# Bos taurus WBP2 WW domain binding protein 2

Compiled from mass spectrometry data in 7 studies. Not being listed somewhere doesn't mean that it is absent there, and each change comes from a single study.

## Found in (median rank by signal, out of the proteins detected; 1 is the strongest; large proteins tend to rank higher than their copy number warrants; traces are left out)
vitreous humor: rank 440 of 1200 (1 study)
milk somatic cells: rank 830 of 1500 (1 study)
blastocyst: rank 1200 of 2300 (1 study)
granulosa cells: rank 2200 of 4100 (1 study)
submandibular gland: rank 2100 of 3100 (1 study)
kidney: rank 2900 of 5200 (1 study)

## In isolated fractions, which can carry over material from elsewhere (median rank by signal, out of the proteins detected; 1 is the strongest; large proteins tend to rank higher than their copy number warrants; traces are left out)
seminal plasma, extracellular vesicles: rank 390 of 1800 (1 study)